Title: FKBP15-1 Peptidyl-prolyl cis-trans isomerase FKBP15-1 in Arabidopsis thaliana [Q38935]

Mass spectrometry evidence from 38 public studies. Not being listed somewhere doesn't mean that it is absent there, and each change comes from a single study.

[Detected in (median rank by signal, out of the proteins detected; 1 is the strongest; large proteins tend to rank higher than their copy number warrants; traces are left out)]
* mature pollen: no. 470 of 3700 (1 study)
* seed: no. 1100 of 4400 (2 studies, 370 to 1800)
* cultured cells: no. 1300 of 4700 (2 studies, 1200 to 1400)
* rosette: no. 1300 of 3800 (3 studies, 1000 to 2600)
* leaf: no. 990 of 2100 (7 studies, 750 to 1900)
* leaf epidermis (Arabidopsis thaliana with Fusarium graminearum): no. 1300 of 3600 (1 study)
* whole plant: no. 1600 of 4900 (3 studies, 910 to 2100)
* leaf epidermis: no. 1400 of 3700 (1 study)
* seedling: no. 1700 of 3800 (11 studies, middle half 1200 to 1800)
* dry seed: no. 1600 of 2800 (1 study)
* seedling (Arabidopsis thaliana with Actinacidiphila bryophytorum): no. 1600 of 2400 (1 study)
* root: no. 3500 of 7100 (4 studies, 1100 to 4100)

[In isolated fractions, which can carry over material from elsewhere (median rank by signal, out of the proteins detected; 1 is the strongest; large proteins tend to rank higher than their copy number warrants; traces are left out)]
* seed, monosomes: no. 820 of 6300 (1 study)

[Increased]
* seeds of Arabidopsis thaliana accession Cvi-0; imbibed (48 h) vs after-ripened seeds, monosomal fraction: 2.3x (n=3)
* Arabidopsis thaliana cell suspension cultures; light-grown vs dark-grown: 2.1x (n=4)

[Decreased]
* whole seedlings of Arabidopsis thaliana Col-0 grown 3 days in the dark; 48 h white light vs 0 h (etiolated): 1.5x (n=3)
* whole seedlings of Arabidopsis thaliana Col-0 grown 3 days in the dark; 72 h white light vs 0 h (etiolated): 1.7x (n=3)
* whole seedlings of Arabidopsis thaliana Col-0 grown 3 days in the dark; 96 h white light vs 0 h (etiolated): 2x (n=3)
* Arabidopsis thaliana Col-0 plants; carbon starvation vs control with carbon: 1.6x (n=4)

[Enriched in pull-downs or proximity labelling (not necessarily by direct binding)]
* roots of 3-week-old Arabidopsis thaliana seedlings; 5PCP-InsP5 bead pull-down vs control beads: quantified only in InsP7 analog beads (n=2)